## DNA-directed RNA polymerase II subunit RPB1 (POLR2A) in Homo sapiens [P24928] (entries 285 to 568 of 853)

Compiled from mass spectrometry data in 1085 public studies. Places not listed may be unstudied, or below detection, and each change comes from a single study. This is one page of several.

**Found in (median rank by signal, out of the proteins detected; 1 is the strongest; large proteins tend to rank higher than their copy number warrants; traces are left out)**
  liver sinusoidal endothelial cells; no. 1500 of 6800 (1 study)
  spleen; no. 1100 of 3200 (1 study)
  RD cells; no. 1600 of 7700 (2 studies, 950 to 2300)
  OV231 cells; no. 1600 of 7200 (1 study)
  PNT1A cells; no. 1400 of 5300 (1 study)
  A375 cells; no. 1400 of 6000 (13 studies, middle half 1000 to 2000)
  induced regulatory T cells; no. 1100 of 3500 (1 study)
  neuroblastoma cells; no. 1200 of 3800 (1 study)
  DAOY cells; no. 1400 of 5900 (2 studies, 1100 to 1800)
  HEK293T cells; no. 1400 of 5300 (45 studies, middle half 1000 to 2000)
  ES-2 cells; no. 1300 of 4800 (1 study)
  iPSC-derived cardiomyocytes; no. 1500 of 6200 (5 studies, 1100 to 3200)
  iPSC-derived cardioids; no. 1300 of 4600 (1 study)
  ERα-CALUX cells; no. 1300 of 4700 (1 study)
  glioma stem cells; no. 1600 of 7000 (3 studies, 1500 to 2600)
  IMR-32 cells; no. 1100 of 3200 (1 study)
  Huh1 cells; no. 1500 of 5900 (2 studies, 370 to 2600)
  MM.1S cells; no. 1500 of 5600 (8 studies, middle half 1100 to 1800)
  SH-SY5Y cells; no. 1700 of 7300 (14 studies, middle half 990 to 2100)
  C-28/I2 cells; no. 1200 of 3800 (1 study)
  DKFZ-BT66 cells; no. 1500 of 5700 (1 study)
  low-grade serous ovarian cancer cells; no. 1100 of 3400 (1 study)
  Ramos cells; no. 1500 of 5500 (4 studies, 560 to 2600)
  A549 cells (Homo sapiens with Influenza B virus); no. 1400 of 5300 (1 study)
  A431 cells; no. 1500 of 6200 (4 studies, 1200 to 2400)
  THP-1 cells; no. 1400 of 5100 (15 studies, middle half 970 to 2000)
  HEK293T cells (Homo sapiens with Human immunodeficiency virus 2); no. 560 of 820 (1 study)
  NCI-H1975 cells; no. 1800 of 7900 (1 study)
  chronic lymphocytic leukemia cells; no. 1200 of 3800 (3 studies, 820 to 1300)
  Hs 578T cells; no. 1500 of 5800 (1 study)
  H1975 cells; no. 1100 of 3000 (1 study)
  AsPC-1 cells; no. 1400 of 5300 (2 studies)
  SW480 cells; no. 1600 of 6700 (8 studies, middle half 990 to 2100)
  HEK293 cells; no. 1500 of 6000 (47 studies, middle half 880 to 1900)
  MelJuSo cells; no. 1400 of 5000 (2 studies)
  MO3.13 cells; no. 1100 of 3200 (1 study)
  H4 cells; no. 1400 of 5100 (1 study)
  cortical organoids; no. 1400 of 4900 (4 studies, 790 to 2200)
  skin tumor; no. 1600 of 6500 (1 study)
  MRC-5 cells; no. 1200 of 3500 (1 study)
  pericytes; no. 1600 of 6500 (1 study)
  choroid plexus organoids; no. 1600 of 6300 (1 study)
  mammary epithelial and breast cancer cell lines; no. 1300 of 4300 (1 study)
  proximal colon; no. 790 of 1600 (1 study)
  LM3 cells; no. 1500 of 5300 (1 study)
  H460 cells; no. 1400 of 4800 (2 studies, 890 to 1900)
  NIH:OVCAR-3 cells; no. 1400 of 4900 (1 study)
  activated CD4+ T cells; no. 1200 of 3400 (1 study)
  enteroids; no. 1600 of 6300 (1 study)
  vertebra bone marrow; no. 1500 of 5400 (1 study)
  MDA-MB-231 cells; no. 1400 of 4700 (29 studies, middle half 1100 to 1900)
  Flp-In 293 cells; no. 1800 of 7700 (1 study)
  monocyte-derived macrophages; no. 1600 of 5700 (6 studies, 360 to 3900)
  cerebral organoids; no. 1600 of 5700 (8 studies, middle half 1300 to 1800)
  PSN1 cells; no. 2000 of 8900 (1 study)
  NCI-H23 cells; no. 1500 of 5400 (2 studies, 930 to 2100)
  MIA PaCa-2 cells; no. 1600 of 6100 (9 studies, middle half 860 to 2200)
  neurons; no. 1600 of 5800 (1 study)
  pancreatic tumor; no. 1800 of 7600 (1 study)
  A-498 cells; no. 1500 of 5300 (2 studies, 820 to 2200)
  iPSC-derived podocytes; no. 1200 of 3400 (1 study)
  neural stem cell spheroids; no. 1100 of 2600 (1 study)
  astrocytes; no. 1300 of 4000 (2 studies, 1000 to 1600)
  double-positive cells; no. 1600 of 5800 (1 study)
  retina; no. 1300 of 4100 (2 studies, 1300 to 1400)
  CD34+ bone marrow cells; no. 1300 of 4100 (1 study)
  LNCaP cells; no. 1600 of 6100 (6 studies, 1100 to 3100)
  brain microvascular endothelial cells; no. 1500 of 4900 (5 studies, 1200 to 3500)
  nasal mucosa; no. 1300 of 4000 (1 study)
  HMC3 cells; no. 1900 of 8100 (2 studies, 1300 to 2500)
  iPSC-derived myoblasts; no. 1600 of 5700 (1 study)
  T cells; no. 1300 of 3900 (6 studies, 1000 to 2000)
  NT2 cells; no. 1700 of 6100 (2 studies, 1100 to 2300)
  low-grade serous ovarian carcinoma cell lines; no. 1600 of 5500 (1 study)
  SW1463 cells; no. 2000 of 8600 (1 study)
  HFF-1 cells (Homo sapiens with Human betaherpesvirus 5); no. 1500 of 5100 (1 study)
  ovarian tumor; no. 1800 of 7300 (3 studies, 1500 to 3200)
  LS174T cells; no. 1500 of 4700 (2 studies, 1300 to 1700)
  colon organoids; no. 1600 of 5400 (2 studies, 1200 to 1900)
  DKFZ-BT40 cells; no. 1600 of 5600 (1 study)
  EA.hy926 cells; no. 1900 of 7900 (2 studies, 1800 to 2000)
  colon cancer cells; no. 1700 of 6100 (1 study)
  pericytes (Homo sapiens with Human immunodeficiency virus 1 with Severe acute respiratory syndrome coronavirus 2); no. 1700 of 6500 (1 study)
  kidney cortex; no. 1700 of 6200 (1 study)
  H441 cells; no. 1900 of 7600 (3 studies, 540 to 2200)
  A549 cells (Homo sapiens with Severe acute respiratory syndrome coronavirus 2); no. 1400 of 4100 (4 studies, 720 to 2300)
  HepAD38 cells; no. 1400 of 4400 (1 study)
  HPNE cells; no. 1500 of 4900 (1 study)
  skin-derived mast cells; no. 1400 of 4100 (1 study)
  BT-474 cells; no. 1700 of 5800 (4 studies, 400 to 2600)
  RPE1 cells; no. 1400 of 3800 (4 studies, 700 to 2000)
  organotypic epidermis; no. 1800 of 6700 (1 study)
  pericytes (Homo sapiens with Severe acute respiratory syndrome coronavirus 2); no. 1800 of 6500 (1 study)
  HK-2 cells; no. 1500 of 4600 (2 studies, 340 to 2600)
  esophagus; no. 1700 of 5800 (3 studies, 1500 to 2100)
  PC-3 cells; no. 1800 of 6400 (9 studies, middle half 1400 to 2700)
  brain endothelial cells; no. 2000 of 8500 (1 study)
  NB4 cells; no. 1600 of 4900 (2 studies, 970 to 2100)
  K562 cells; no. 1700 of 6000 (22 studies, middle half 1000 to 2300)
  LUHMES cells; no. 1500 of 4700 (2 studies, 1200 to 1800)
  MEG-01 cells; no. 1900 of 7300 (2 studies, 1600 to 2200)
  2102Ep cells; no. 1300 of 3200 (1 study)
  Caco-2 cells; no. 1600 of 5200 (5 studies, 1000 to 2700)
  bone marrow stromal stem cells; no. 1400 of 3700 (1 study)
  distal colon; no. 890 of 1600 (1 study)
  placenta barrier model; no. 1900 of 7000 (1 study)
  PEO1 cells; no. 1800 of 6300 (1 study)
  bronchial epithelial cells; no. 1500 of 4600 (2 studies, 1100 to 2000)
  DLD-1 cells; no. 1400 of 3800 (9 studies, middle half 1200 to 1500)
  LN-229 cells; no. 1200 of 2900 (1 study)
  T24 cells; no. 1700 of 5700 (3 studies, 560 to 2500)
  OV81.2 cells; no. 1900 of 7200 (1 study)
  honeycomb cyst airway; no. 1400 of 3500 (1 study)
  A1847 cells; no. 1500 of 4400 (1 study)
  Huh7 cells; no. 2000 of 7200 (11 studies, middle half 1000 to 2400)
  H1792 cells; no. 1200 of 2900 (1 study)
  JHOC-5 cells; no. 1900 of 6900 (2 studies, 1600 to 2200)
  heart left ventricle; no. 1900 of 6800 (2 studies, 1500 to 2300)
  anterior lens capsule; no. 1700 of 5500 (1 study)
  iPSC-derived endothelial cells; no. 1900 of 6700 (1 study)
  kidney organoids; no. 1400 of 3800 (2 studies, 1300 to 1600)
  92-1 cells; no. 1300 of 2900 (1 study)
  kidney endothelial cells; no. 2200 of 8500 (1 study)
  U2OS cells; no. 1700 of 5000 (19 studies, middle half 1000 to 2200)
  thyroid gland; no. 1500 of 4100 (2 studies, 880 to 2200)
  imBMEP-A cells; no. 1400 of 3500 (1 study)
  melanoma; no. 2000 of 7300 (3 studies, 1200 to 3000)
  iPSC-derived dopaminergic neurons; no. 2200 of 8800 (1 study)
  SiHa cells (Homo sapiens with Human papillomavirus type 16); no. 1500 of 3900 (1 study)
  valve interstitial cells; no. 2100 of 7600 (1 study)
  intestinal epithelial cell monolayers; no. 1800 of 5500 (1 study)
  HFF-1 cells; no. 2000 of 7200 (2 studies, 1600 to 2500)
  intermediate monocytes; no. 1500 of 4100 (1 study)
  U-87 MG cells; no. 2100 of 7900 (2 studies, 1300 to 2900)
  HBEC3-KT cells; no. 1600 of 4600 (1 study)
  U251 cells; no. 1800 of 5400 (3 studies, 1600 to 2000)
  glioblastoma stem cells; no. 1200 of 2500 (1 study)
  H1299 cells; no. 2100 of 7300 (3 studies, 1900 to 2800)
  ABC-1 cells; no. 1400 of 3300 (1 study)
  oral squamous cell carcinoma; no. 1600 of 4600 (1 study)
  B cells; no. 1300 of 2900 (3 studies, 82 to 1800)
  SW48 cells; no. 1400 of 3400 (1 study)
  HepG2 cells; no. 1900 of 5800 (21 studies, middle half 1200 to 2400)
  lung tumor; no. 1800 of 5700 (4 studies, 810 to 3000)
  lung endothelial cells; no. 2300 of 8500 (1 study)
  nasal epithelium ALI culture; no. 1600 of 4300 (1 study)
  OVSAHO cells; no. 1700 of 5000 (1 study)
  SeAx cells; no. 1500 of 3500 (1 study)
  WPMY-1 cells; no. 1400 of 3100 (1 study)
  induced neurons; no. 1900 of 5900 (5 studies, 820 to 2300)
  MCF10A cells; no. 2000 of 6300 (7 studies, 460 to 2800)
  blood neutrophils; no. 1600 of 4000 (8 studies, middle half 1400 to 1800)
  SaOS-2 cells; no. 1800 of 5400 (2 studies, 1100 to 2600)
  pancreatic islets; no. 1900 of 5800 (2 studies, 1600 to 2300)
  AML cells; no. 1900 of 5800 (4 studies, 180 to 2700)
  WM-266-4 cells; no. 1200 of 2500 (1 study)
  SK-N-BE(2) cells; no. 2000 of 6600 (2 studies, 640 to 3400)
  telencephalic organoids; no. 1900 of 5900 (1 study)
  placental villi; no. 1400 of 3200 (1 study)
  podocytes; no. 1400 of 2900 (1 study)
  THP-1 cells (Homo sapiens with Semliki Forest virus); no. 1800 of 4900 (1 study)
  SK-OV-3 cells; no. 1700 of 4400 (4 studies, 1300 to 2000)
  cardiac endothelial cells; no. 2300 of 8400 (1 study)
  HUVEC; no. 2100 of 6500 (5 studies, 1400 to 3000)
  HD-MB03 cells; no. 1700 of 4300 (2 studies)
  liver endothelial cells; no. 2300 of 8400 (1 study)
  prostate tumor xenograft; no. 990 of 1500 (1 study)
  MFM223 and MDA-MB-231 cells; no. 2100 of 6900 (1 study)
  colorectal cancer organoids; no. 2000 of 6200 (3 studies, 470 to 3200)
  hepatic progenitor cells; no. 1500 of 3400 (1 study)
  RPMI-8226 cells; no. 2000 of 6200 (2 studies, 1100 to 3000)
  N/TERT keratinocytes; no. 1800 of 4700 (1 study)
  prostate cancer organoids; no. 2200 of 7100 (1 study)
  Patu-T cells; no. 1400 of 2800 (1 study)
  HMy2.C1R cells; no. 2300 of 7700 (1 study)
  Expi293F cells; no. 1500 of 3400 (1 study)
  EBC-1 cells; no. 2200 of 7100 (1 study)
  UPMM3 cells; no. 1500 of 3200 (1 study)
  iPSC-derived neurons; no. 2200 of 6800 (6 studies, 1200 to 3200)
  dermal lymphatic endothelial cells; no. 1800 of 4600 (1 study)
  A431/CCKBR cells; no. 1600 of 3500 (1 study)
  cultured adipocytes; no. 2000 of 6000 (1 study)
  lung adenocarcinoma cells; no. 2200 of 7100 (2 studies, 430 to 4000)
  monocytes; no. 1600 of 3400 (2 studies, 1300 to 1800)
  iPSC-derived macrophages; no. 2300 of 7200 (2 studies, 1800 to 2700)
  pelvis bone marrow; no. 2000 of 5500 (1 study)
  NLF cells; no. 1600 of 3600 (1 study)
  CaOV3 cells; no. 1900 of 5000 (1 study)
  nasal epithelium ALI culture (Homo sapiens with Severe acute respiratory syndrome coronavirus 2); no. 1700 of 4300 (1 study)
  HSC-6 cells; no. 1500 of 3200 (1 study)
  NCI-H292 cells; no. 1200 of 2000 (1 study)
  SK-MEL-2 cells; no. 2200 of 6600 (1 study)
  glioblastoma cells; no. 2200 of 6800 (4 studies, 530 to 4300)
  HEL cells; no. 2000 of 5500 (1 study)
  differentiated neural progenitor cells; no. 2100 of 5900 (1 study)
  CuFi-5 cells; no. 1600 of 3700 (1 study)
  adrenal gland; no. 2200 of 6900 (2 studies, 2200 to 2300)
  granulosa cells; no. 1900 of 5200 (2 studies, 1900 to 2000)
  blastocyst; no. 2100 of 5800 (1 study)
  Capan-2 cells; no. 1900 of 4900 (1 study)
  RMG-1 cells; no. 1400 of 2500 (1 study)
  blood outgrowth endothelial cells; no. 2500 of 8300 (1 study)
  bronchial epithelial cells (Homo sapiens with Severe acute respiratory syndrome coronavirus 2); no. 2000 of 5400 (1 study)
  MV4-11 cells; no. 2200 of 6300 (6 studies, 640 to 2800)
  pancreas; no. 2200 of 6200 (3 studies, 570 to 3300)
  OE33 cells; no. 1900 of 4600 (2 studies, 1300 to 2400)
  pancreatic cancer cells; no. 2200 of 6300 (3 studies, 630 to 2300)
  macrophages; no. 1700 of 3900 (1 study)
  pluripotent stem cells; no. 2100 of 5600 (1 study)
  bronchial epithelial cells (Homo sapiens with Severe acute respiratory syndrome-related coronavirus); no. 2100 of 5400 (1 study)
  KM12SM cells; no. 2300 of 6700 (1 study)
  CD4+ CAR-T cells; no. 2000 of 5100 (1 study)
  HPAF-II cells; no. 2000 of 4900 (1 study)
  SCC-25 cells; no. 1600 of 3300 (1 study)
  frontal lobe; no. 1500 of 3000 (1 study)
  iPSC-derived cardiomyocyte differentiation culture; no. 1900 of 4400 (1 study)
  patient-derived tumoroids; no. 2300 of 6600 (1 study)
  placental villi (Homo sapiens with Zika virus); no. 1600 of 3200 (1 study)
  kidney tubules; no. 2000 of 5000 (1 study)
  colon; no. 1900 of 4400 (3 studies, 1700 to 2800)
  mobilized peripheral blood CD34+ cells; no. 2600 of 8300 (1 study)
  CD8+ T cells; no. 1400 of 2400 (4 studies, 860 to 1800)
  OCI cells; no. 1500 of 2900 (1 study)
  KURAMOCHI cells; no. 2000 of 5100 (1 study)
  umbilical cord blood; no. 1300 of 2200 (1 study)
  prefrontal cortex; no. 2600 of 8500 (1 study)
  AMO-1 cells; no. 1800 of 3900 (2 studies, 1300 to 2300)
  pelvis; no. 2100 of 5400 (1 study)
  iPSC-derived astrocytes; no. 2400 of 6800 (4 studies, 2400 to 3700)
  MCF7-TR cells; no. 1600 of 3100 (1 study)
  UPMM2 cells; no. 1600 of 3000 (1 study)
  BxPC-3 cells; no. 1700 of 3400 (2 studies)
  ACH-3P cells; no. 1500 of 2600 (1 study)
  HEK293 Flp-In cells; no. 2700 of 8400 (1 study)
  diffuse intrinsic pontine glioma cells; no. 1500 of 2600 (1 study)
  H1688 cells; no. 1400 of 2200 (1 study)
  articular chondrocytes; no. 2500 of 7200 (1 study)
  PANC-1 and stellate cell co-culture; no. 1400 of 2200 (1 study)
  KGN cells; no. 1900 of 4100 (1 study)
  endothelial cells; no. 1900 of 4300 (1 study)
  cholangiocytes; no. 2600 of 7500 (1 study)
  breast tumor; no. 2000 of 4600 (5 studies, 1400 to 2600)
  ileum; no. 1800 of 3500 (1 study)
  leukemic stem/progenitor cells; no. 2600 of 7800 (1 study)
  hepatic stellate cells; no. 2400 of 6400 (1 study)
  vertebra; no. 2200 of 5700 (1 study)
  adipose tissue mast cells; no. 1600 of 3000 (1 study)
  NBL-S cells; no. 1900 of 3900 (1 study)
  BE(2)-C cells; no. 2200 of 5400 (2 studies, 1800 to 2700)
  aortic endothelial cells; no. 2400 of 6100 (2 studies, 2300 to 2400)
  LX-2 cells; no. 2600 of 7300 (2 studies, 2000 to 3200)
  OKF6/TERT1 cells; no. 1900 of 4100 (1 study)
  RPTEC/TERT1 cells; no. 1900 of 4000 (1 study)
  ovarian carcinoma; no. 2000 of 4400 (1 study)
  endothelial colony forming cells; no. 2800 of 8300 (1 study)
  monocytes (Homo sapiens with Zika virus); no. 1600 of 2800 (1 study)
  A375R cells; no. 2300 of 5600 (1 study)
  triple-negative breast cancer cells; no. 1500 of 2300 (1 study)
  trophectoderm stem cells; no. 1700 of 3000 (1 study)
  ACHN cells; no. 1800 of 3400 (1 study)
  skeletal muscle fibers; no. 1600 of 2800 (2 studies, 1300 to 2000)
  iPSC-derived cortical neurons; no. 2300 of 5500 (2 studies, 2000 to 2500)
  low-density neutrophils; no. 1800 of 3200 (1 study)
  THP-1 macrophages; no. 2200 of 5200 (6 studies, 410 to 3500)
  HGEK-16 gingival keratinocytes (Homo sapiens with Aggregatibacter aphrophilus with Aggregatibacter actinomycetemcomitans); no. 1800 of 3300 (1 study)
  KM12C cells; no. 2600 of 6800 (1 study)
  limbal epithelial stem cells; no. 2000 of 4100 (1 study)
  skull bone marrow; no. 2100 of 4300 (1 study)
  skull; no. 2000 of 4200 (2 studies)
  AGS cells; no. 2300 of 5300 (3 studies, 1700 to 3400)
  brain organoids (Homo sapiens with Oropouche virus); no. 2300 of 5200 (1 study)
  keratinocytes; no. 2100 of 4200 (5 studies, 1500 to 2700)
  SK-N-SH cells; no. 1800 of 3300 (1 study)
  liver spheroids; no. 2500 of 5900 (1 study)
  skeletal muscle myotubes; no. 1800 of 3300 (1 study)
  bone marrow leukemic blasts; no. 1500 of 2200 (1 study)
  skin fibroblasts; no. 2100 of 4400 (7 studies, 460 to 3000)
  HGEK-16 gingival keratinocytes (Homo sapiens with Aggregatibacter actinomycetemcomitans); no. 1900 of 3300 (1 study)
  dermal fibroblasts; no. 2500 of 5700 (8 studies, middle half 1900 to 3000)
  coronary artery smooth muscle cells; no. 2100 of 4000 (1 study)
  NCH82 cells; no. 1700 of 2600 (1 study)
  SU-DIPGXIII cells; no. 1700 of 2600 (1 study)
  lung microvascular endothelial cells; no. 2200 of 4600 (1 study)
  trophoblast stem cells; no. 2400 of 5200 (2 studies, 2000 to 2700)